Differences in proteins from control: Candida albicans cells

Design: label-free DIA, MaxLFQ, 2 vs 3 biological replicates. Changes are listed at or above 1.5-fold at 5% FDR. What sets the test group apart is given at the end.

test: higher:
ATX1 – Copper metallochaperone — 11-fold, 2/2 agree, q=0.0003
CRP1 – Crp1p — 10-fold, 2/2 agree, q=0.001
DUR1:2 – Urea amidolyase — 7.4-fold, 2/2 agree, q=0.001
NUP – Purine nucleoside permease — 6-fold, 2/2 agree, q=0.0003
NAG3 – Major facilitator superfamily multidrug transporter NAG3 — 5.1-fold, 2/2 agree, q=0.001
CAALFM_C502580WA – Uncharacterized protein — 3.8-fold, 2/2 agree, q=0.04
MEP1 – Ammonium transporter — 3.8-fold, 2/2 agree, q=0.003
CAALFM_C702550CA – Iron-sulfur cluster assembly protein — 3.4-fold, 2/2 agree, q=0.03
MET15 – Homocysteine/cysteine synthase — 3.4-fold, 2/2 agree, q=0.0004
PDR16 – SEC14 homolog 3 — 3-fold, 2/2 agree, q=0.001
EBP1 – Probable NADPH dehydrogenase — 2.9-fold, 2/2 agree, q=0.004
GDH3 – Glutamate dehydrogenase — 2.8-fold, 2/2 agree, q=0.003
OPT1 – Oligopeptide transporter — 2.7-fold, 2/2 agree, q=0.03
VPH2 – Vph2p — 2.7-fold, 2/2 agree, q=0.04
TPO3 – Spermine transporter — 2.6-fold, 2/2 agree, q=0.006
HIS3 – Imidazoleglycerol-phosphate dehydratase — 2.6-fold, 2/2 agree, q=0.006
MET3 – Sulfate adenylyltransferase — 2.5-fold, 2/2 agree, q=0.003
SEO1 – Permease — 2.5-fold, 2/2 agree, q=0.003
CAALFM_C306550CA – TFIIH complex subunit — 2.5-fold, 2/2 agree, q=0.02
HFL2 – Negative cofactor 2 transcription regulator complex subunit — 2.4-fold, 2/2 agree, q=0.01
BMT4 – Beta-mannosyltransferase 4 — 2.4-fold, 2/2 agree, q=0.003
HNM1 – Hnm1p — 2.4-fold, 2/2 agree, q=0.01
SMD3 – Small nuclear ribonucleoprotein Sm D3 — 2.4-fold, 2/2 agree, q=0.03
CAALFM_C206890CA – NADP-dependent oxidoreductase domain-containing protein — 2.3-fold, 2/2 agree, q=0.003
CAALFM_C303440CA – Major facilitator superfamily (MFS) profile domain-containing protein — 2.2-fold, 2/2 agree, q=0.02
CAALFM_CR10130WA – ER membrane protein complex subunit 10 — 2.2-fold, 2/2 agree, q=0.02
RPL82 – Large ribosomal subunit protein eL8A — 2.2-fold, 2/2 agree, q=0.04
CAALFM_CR08400CA – Small ribosomal subunit protein uS13m — 2.2-fold, 2/2 agree, q=0.002
SNP3 – LSM complex subunit LSm2 — 2.2-fold, 2/2 agree, q=0.001
SOD1 – Superoxide dismutase [Cu-Zn] — 2.2-fold, 2/2 agree, q=0.03
FTR1 – High-affinity iron permease — 2.2-fold, 2/2 agree, q=0.01
CAALFM_C301780CA – Uncharacterized protein — 2.2-fold, 2/2 agree, q=0.02
CAALFM_C503940CA – Major facilitator superfamily (MFS) profile domain-containing protein — 2.2-fold, 2/2 agree, q=0.02
NIT2 – Hydrolase — 2.2-fold, 2/2 agree, q=0.04
IRC22-2 – Increased recombination centers protein 22-2 — 2.1-fold, 2/2 agree, q=0.01
RIM8 – pH-response regulator protein palF/RIM8 — 2.1-fold, 2/2 agree, q=0.005
GIT3 – Major glycerophosphoinositol permease GIT3 — 2.1-fold, 2/2 agree, q=0.006
ARG5:6 – Protein ARG5,6, mitochondrial — 2.1-fold, 2/2 agree, q=0.001
TPO4 – Tpo4p — 2.1-fold, 2/2 agree, q=0.03
HHF1 – Histone H4 — 2.1-fold, 2/2 agree, q=0.01
CAALFM_C100630WA – D-lactate dehydrogenase (cytochrome) — 2.1-fold, 2/2 agree, q=0.008
CAALFM_C503810CA – Uncharacterized protein — 2.1-fold, 2/2 agree, q=0.008
DLD1 – D-lactate dehydrogenase (cytochrome) — 2-fold, 2/2 agree, q=0.001
NTF2 – Nuclear transport factor 2 — 2-fold, 2/2 agree, q=0.02
MET1 – Uroporphyrinogen-III C-methyltransferase — 2-fold, 2/2 agree, q=0.006
YMX6 – NADH:ubiquinone reductase (non-electrogenic) — 2-fold, 2/2 agree, q=0.004
CAALFM_C307280CA – ENTH domain-containing protein — 2-fold, 2/2 agree, q=0.03
FMA1 – Fma1p — 1.9-fold, 2/2 agree, q=0.009
MET14 – Adenylyl-sulfate kinase — 1.9-fold, 2/2 agree, q=0.003
CAALFM_C300170CA – DUF202 domain-containing protein — 1.9-fold, 2/2 agree, q=0.02
CAALFM_C403690CA – Uncharacterized protein — 1.9-fold, 2/2 agree, q=0.009
PEX22 – Peroxisome assembly protein 22 — 1.9-fold, 2/2 agree, q=0.03
CKS1 – Cyclin-dependent kinases regulatory subunit — 1.9-fold, 2/2 agree, q=0.01
HHT21 – Histone H3.1/H3.2 — 1.9-fold, 2/2 agree, q=0.01
SMX2 – Small nuclear ribonucleoprotein G — 1.9-fold, 2/2 agree, q=0.04
TIP1 – Protein YIP — 1.9-fold, 2/2 agree, q=0.03
CAALFM_C403050CA – Gly-Xaa carboxypeptidase — 1.9-fold, 2/2 agree, q=0.002
RPL7A – Large ribosomal subunit protein uL30 — 1.9-fold, 2/2 agree, q=0.006
HSX11 – Ceramide glucosyltransferase — 1.9-fold, 2/2 agree, q=0.03
MET10 – assimilatory sulfite reductase (NADPH) — 1.9-fold, 2/2 agree, q=0.001
EBP7 – Ebp7p — 1.9-fold, 2/2 agree, q=0.001
CAALFM_C203260WA – PITH domain-containing protein — 1.9-fold, 2/2 agree, q=0.01
SSN8 – RNA polymerase II holoenzyme cyclin-like subunit — 1.9-fold, 2/2 agree, q=0.02
CIS2 – Glutathione hydrolase — 1.8-fold, 2/2 agree, q=0.007
LSM6 – U4/U6-U5 snRNP complex subunit — 1.8-fold, 2/2 agree, q=0.03
OYE2 – Probable NADPH dehydrogenase — 1.8-fold, 2/2 agree, q=0.02
HUT1 – UDP-galactose transporter homolog 1 — 1.8-fold, 2/2 agree, q=0.02
SIM1 – Secreted beta-glucosidase SIM1 — 1.8-fold, 2/2 agree, q=0.007
CAALFM_C403720CA – Fe2OG dioxygenase domain-containing protein — 1.8-fold, 2/2 agree, q=0.009
CAALFM_C111580WA – DOPA-dioxygenase — 1.8-fold, 2/2 agree, q=0.009
CAALFM_C208200WA – Uncharacterized protein — 1.8-fold, 2/2 agree, q=0.01
IFE1 – Dehydrogenase — 1.8-fold, 2/2 agree, q=0.01
DPM3 – Dolichol-phosphate mannosyltransferase subunit 3 — 1.8-fold, 2/2 agree, q=0.01
CAALFM_C704090CA – AB hydrolase-1 domain-containing protein — 1.8-fold, 2/2 agree, q=0.01
LSM5 – RNA-binding protein — 1.8-fold, 2/2 agree, q=0.01
MNN22 – Alpha-1,2-mannosyltransferase MNN22 — 1.7-fold, 2/2 agree, q=0.02
CAALFM_CR09070CA – Uncharacterized protein — 1.7-fold, 2/2 agree, q=0.02
CAALFM_C600640CA – General transcription and DNA repair factor IIH subunit TFB4 — 1.7-fold, 2/2 agree, q=0.03
SUS1 – Transcription and mRNA export factor SUS1 — 1.7-fold, 2/2 agree, q=0.02
CAALFM_C103510CA – Uncharacterized protein — 1.7-fold, 2/2 agree, q=0.003
LPG20 – Aldo-keto reductase superfamily protein — 1.7-fold, 2/2 agree, q=0.02
RIM1 – Single-stranded DNA-binding protein — 1.7-fold, 2/2 agree, q=0.02
OFR1 – Ofr1p — 1.7-fold, 2/2 agree, q=0.02
FCY21 – Purine-cytosine permease — 1.7-fold, 2/2 agree, q=0.01
DAD3 – DASH complex subunit DAD3 — 1.7-fold, 2/2 agree, q=0.04
CAALFM_C108780WA – Alkaline phosphatase — 1.7-fold, 2/2 agree, q=0.02
CPA2 – Carbamoyl phosphate synthase arginine-specific large chain — 1.7-fold, 2/2 agree, q=0.008
MKK2 – mitogen-activated protein kinase kinase — 1.7-fold, 2/2 agree, q=0.03
ARC18 – Actin-related protein 2/3 complex subunit 3 — 1.7-fold, 2/2 agree, q=0.02
CDC43 – Geranylgeranyl transferase type-1 subunit beta — 1.7-fold, 2/2 agree, q=0.01
CAALFM_C114310WA – Deoxycytidylate deaminase — 1.7-fold, 2/2 agree, q=0.03
GAP5 – Amino-acid permease GAP5 — 1.6-fold, 2/2 agree, q=0.01
CAALFM_C404720WA – Methylenetetrahydrofolate dehydrogenase [NAD(+)] — 1.6-fold, 2/2 agree, q=0.01
CYS3 – cystathionine gamma-lyase — 1.6-fold, 2/2 agree, q=0.01
CAALFM_C702080WA – Glutaredoxin domain-containing protein — 1.6-fold, 2/2 agree, q=0.01
MDE1 – Methylthioribulose-1-phosphate dehydratase — 1.6-fold, 2/2 agree, q=0.01
CRG1 – Crg1p — 1.6-fold, 2/2 agree, q=0.008
ECM17 – Sulfite reductase [NADPH] subunit beta — 1.6-fold, 2/2 agree, q=0.002
ARG1 – Argininosuccinate synthase — 1.6-fold, 2/2 agree, q=0.02
FRE10 – ferric-chelate reductase (NADPH) — 1.6-fold, 2/2 agree, q=0.04
HAL22 – 3'(2'),5'-bisphosphate nucleotidase 2 — 1.6-fold, 2/2 agree, q=0.002
CAALFM_C504290CA – Uncharacterized protein — 1.6-fold, 2/2 agree, q=0.01
HAL21 – 3'(2'),5'-bisphosphate nucleotidase 1 — 1.6-fold, 2/2 agree, q=0.002
TRX1 – Thioredoxin — 1.6-fold, 2/2 agree, q=0.02
CAALFM_C400050WA – Uncharacterized protein — 1.6-fold, 2/2 agree, q=0.04
CAALFM_C407160WA – Uncharacterized protein — 1.6-fold, 2/2 agree, q=0.02
PFY1 — 1.6-fold, 2/2 agree, q=0.04
CAALFM_C405850CA – LYC1 C-terminal domain-containing protein — 1.6-fold, 2/2 agree, q=0.008
MMS2 – E2 ubiquitin-conjugating protein — 1.6-fold, 2/2 agree, q=0.01
ECM42 – Arginine biosynthesis bifunctional protein ArgJ, mitochondrial — 1.6-fold, 2/2 agree, q=0.005
CPA1 – Carbamoyl phosphate synthase arginine-specific small chain — 1.6-fold, 2/2 agree, q=0.02
CAALFM_C105670WA – Peptide hydrolase — 1.6-fold, 2/2 agree, q=0.006
RPL16A – Large ribosomal subunit protein uL13 — 1.5-fold, 2/2 agree, q=0.05
MED6 – Mediator of RNA polymerase II transcription subunit 6 — 1.5-fold, 2/2 agree, q=0.009
GLX3 – Glyoxalase 3 — 1.5-fold, 2/2 agree, q=0.01
GUP1 – Membrane-bound O-acyltransferase GUP1 — 1.5-fold, 2/2 agree, q=0.01
TAF19 – Transcription initiation factor TFIID subunit 13 — 1.5-fold, 2/2 agree, q=0.01
CAALFM_C108150CA – Uncharacterized protein — 1.5-fold, 2/2 agree, q=0.03
PET100 – Pet100p — 1.5-fold, 2/2 agree, q=0.02
TAP42 – Type 2A phosphatase-associated protein 42 — 1.5-fold, 2/2 agree, q=0.02
BNA31 – Kynurenine--oxoglutarate transaminase — 1.5-fold, 2/2 agree, q=0.01
CAC1 – Uncharacterized protein — 1.5-fold, 2/2 agree, q=0.02
PEA2 – Pea2p — 1.5-fold, 2/2 agree, q=0.02
ARG4 – Argininosuccinate lyase — 1.5-fold, 2/2 agree, q=0.03
RPL26B – Large ribosomal subunit protein uL24 — 1.5-fold, 2/2 agree, q=0.005
IMP1 – Mitochondrial inner membrane protease subunit — 1.5-fold, 2/2 agree, q=0.04
YMC2 – Mitochondrial thiamine pyrophosphate carrier 1 — 1.5-fold, 2/2 agree, q=0.02
CAALFM_C209590CA – Mitochondrial thiamine pyrophosphate carrier 1 — 1.5-fold, 2/2 agree, q=0.02
TRP1 – N-(5'-phosphoribosyl)anthranilate isomerase — 1.5-fold, 2/2 agree, q=0.02

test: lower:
PHO84 – Phosphate transporter — 6.5-fold, 2/2 agree, q=0.001
FRE7 – Fre7p — 4.4-fold, 2/2 agree, q=0.01
TYE7 – Carbohydrate metabolism regulator TYE7 — 3.9-fold, 2/2 agree, q=0.0003
ENA2 – P-type Na(+) transporter — 2.8-fold, 2/2 agree, q=0.004
SHA3 – Serine/threonine protein kinase — 2.7-fold, 2/2 agree, q=0.003
CRD2 – Crd2p — 2.7-fold, 2/2 agree, q=0.01
CFL2 – Cfl2p — 2.5-fold, 2/2 agree, q=0.03
MAC1 – Metal-binding activator 1 — 2.5-fold, 2/2 agree, q=0.01
RHD3 – Cell wall protein RHD3 — 2.5-fold, 2/2 agree, q=0.002
QDR – MFS antiporter QDR1 — 2.5-fold, 2/2 agree, q=0.03
CAALFM_C603370WA – Uncharacterized protein — 2.5-fold, 2/2 agree, q=0.03
AGP2 – Agp2p — 2.5-fold, 2/2 agree, q=0.001
CAALFM_C207200WA – DNA-directed RNA polymerase subunit — 2.4-fold, 2/2 agree, q=0.008
CAALFM_C502680WA – Uncharacterized protein — 2.3-fold, 2/2 agree, q=0.02
FRE30 – Fre30p — 2.3-fold, 2/2 agree, q=0.01
GPX2 – Glutathione peroxidase — 2.3-fold, 2/2 agree, q=0.006
CTR1 – Copper transport protein CTR1 — 2.2-fold, 2/2 agree, q=0.02
HGT2 – Hgt2p — 2.2-fold, 2/2 agree, q=0.04
ENG1 – Glucan endo-1,3-beta-D-glucosidase 1 — 2.2-fold, 2/2 agree, q=0.002
CAALFM_C100270WA – Ty3 transposon capsid-like protein domain-containing protein — 2.2-fold, 2/2 agree, q=0.02
RPL44 – Large ribosomal subunit protein eL42 — 2.1-fold, 2/2 agree, q=0.002
CCC2 – Cu(2+)-transporting P-type ATPase — 2.1-fold, 2/2 agree, q=0.003
YPT53 – Rab family GTPase — 2.1-fold, 2/2 agree, q=0.009
CYC1 – Cytochrome c — 2-fold, 2/2 agree, q=0.001
HGT1 – High-affinity glucose transporter 1 — 2-fold, 2/2 agree, q=0.04
CAALFM_CR05540CA – RING-type domain-containing protein — 2-fold, 2/2 agree, q=0.04
DEF1 – Transcriptional regulator DEF1 — 2-fold, 2/2 agree, q=0.02
CAALFM_C206790WA – U2 snRNP complex subunit — 1.9-fold, 2/2 agree, q=0.01
RFX2 – RFX-like DNA-binding protein RFX2 — 1.9-fold, 2/2 agree, q=0.03
CAALFM_C700430WA – ferric-chelate reductase (NADPH) — 1.9-fold, 2/2 agree, q=0.02
GIS2 – mRNA-binding translational activator — 1.9-fold, 2/2 agree, q=0.02
RPL39 – Large ribosomal subunit protein eL39 — 1.9-fold, 2/2 agree, q=0.005
ATO2 – Ato2p — 1.9-fold, 2/2 agree, q=0.003
ROA1 – Roa1p — 1.8-fold, 2/2 agree, q=0.01
HSP21 – Small heat shock protein 21 — 1.8-fold, 2/2 agree, q=0.03
SFL2 – Transcription factor SFL2 — 1.8-fold, 2/2 agree, q=0.02
CAALFM_C101710WA – Uncharacterized protein — 1.8-fold, 2/2 agree, q=0.02
NRG1 – Transcriptional regulator NRG1 — 1.8-fold, 2/2 agree, q=0.005
PST1 – NAD(P)H quinone oxidoreductase PST1 — 1.8-fold, 2/2 agree, q=0.003
CTR2 – Copper transport protein — 1.8-fold, 2/2 agree, q=0.01
IHD1 – Induced during hyphae development protein 1 — 1.8-fold, 2/2 agree, q=0.04
CAALFM_CR02570CA – Triglyceride lipase — 1.8-fold, 2/2 agree, q=0.02
ZCF27 — 1.8-fold, 2/2 agree, q=0.02
SLD2 – DNA replication regulator SLD2 — 1.8-fold, 2/2 agree, q=0.02
CAALFM_CR03080CA – Uncharacterized protein — 1.7-fold, 2/2 agree, q=0.04
CAALFM_C501070CA – Uncharacterized protein — 1.7-fold, 2/2 agree, q=0.03
SSY5 – Ssy5p — 1.7-fold, 2/2 agree, q=0.02
CTA2 – Cta2p — 1.7-fold, 2/2 agree, q=0.01
NUO3 – Uncharacterized protein — 1.7-fold, 2/2 agree, q=0.009
RPL34B – Large ribosomal subunit protein eL34 — 1.7-fold, 2/2 agree, q=0.009
ASR1 – Asr1p — 1.7-fold, 2/2 agree, q=0.03
RPC10 – DNA-directed RNA polymerase core subunit — 1.7-fold, 2/2 agree, q=0.006
MNN24 – Alpha-1,2-mannosyltransferase MNN24 — 1.6-fold, 2/2 agree, q=0.007
GAL10 – Bifunctional protein GAL10 — 1.6-fold, 2/2 agree, q=0.04
AVT4 – Avt4p — 1.6-fold, 2/2 agree, q=0.03
CTA24 – Cta24p — 1.6-fold, 2/2 agree, q=0.02
FET31 – Fet31p — 1.6-fold, 2/2 agree, q=0.04
CAALFM_C109220WA – Major facilitator superfamily (MFS) profile domain-containing protein — 1.6-fold, 2/2 agree, q=0.01
SAL6 – Serine/threonine-protein phosphatase — 1.6-fold, 2/2 agree, q=0.02
ENA21 – P-type Na(+) transporter — 1.6-fold, 2/2 agree, q=0.02
PSY2 – Serine/threonine-protein phosphatase 4 regulatory subunit 3 — 1.6-fold, 2/2 agree, q=0.01
MNN4 — 1.6-fold, 2/2 agree, q=0.003
NBP2 – Nbp2p — 1.6-fold, 2/2 agree, q=0.04
PSA2 – mannose-1-phosphate guanylyltransferase — 1.5-fold, 2/2 agree, q=0.03
ALS1 – Agglutinin-like protein 1 — 1.5-fold, 2/2 agree, q=0.05
GAL1 – Galactokinase — 1.5-fold, 2/2 agree, q=0.01
CAALFM_C504470CA – RRM domain-containing protein — 1.5-fold, 2/2 agree, q=0.02
CAALFM_CR08650CA – Ubiquitin-protein ligase — 1.5-fold, 2/2 agree, q=0.04
DIE2 – Dol-P-Glc:Glc(2)Man(9)GlcNAc(2)-PP-Dol alpha-1,2-glucosyltransferase — 1.5-fold, 2/2 agree, q=0.02
UGA3 – Uga3p — 1.5-fold, 2/2 agree, q=0.03
CAALFM_C404010WA – Transcription activator GCR1-like domain-containing protein — 1.5-fold, 2/2 agree, q=0.03
ATG21 – Autophagy-related protein 21 — 1.5-fold, 2/2 agree, q=0.04
AGO1 – Ago1p — 1.5-fold, 2/2 agree, q=0.01
CAALFM_C600770CA – Uncharacterized protein — 1.5-fold, 2/2 agree, q=0.02
PRC2 – Carboxypeptidase — 1.5-fold, 2/2 agree, q=0.02
CAALFM_C503470CA – Protein FMP42 — 1.5-fold, 2/2 agree, q=0.007
CAALFM_CR05910WA – Transcription elongation factor 1 homolog — 1.5-fold, 2/2 agree, q=0.005
SSR1 – Covalently-linked cell wall protein 14 — 1.5-fold, 2/2 agree, q=0.03

What differed: 60 min copper stress vs before copper, wild type. Wild-type Candida albicans cells were grown in culture and sampled before and 60 minutes after exposure to excess copper. Copper is an essential cofactor but toxic in excess, so fungi tightly control copper uptake, sequestration and export, largely through the copper-sensing transcription factor Mac1 and the copper-exporting ATPase Crp1. The study examines how the GID E3 ubiquitin ligase, whose substrate receptor Gid4 is induced by copper, contributes to this stress response.

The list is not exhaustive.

The copper-exporting ATPase CRP1 and the copper chaperone ATX1 rise about ten-fold, while copper and iron uptake components (CTR1, FRE7, FRE30, CCC2) and the copper-sensing regulator MAC1 fall, consistent with cells limiting copper import under excess. Sulfur amino acid enzymes such as MET3 and MET15 also increase, and the phosphate transporter PHO84 drops markedly. A gid4 mutant shows much the same shift at 60 minutes, so these changes reflect the copper response itself rather than Gid4 activity.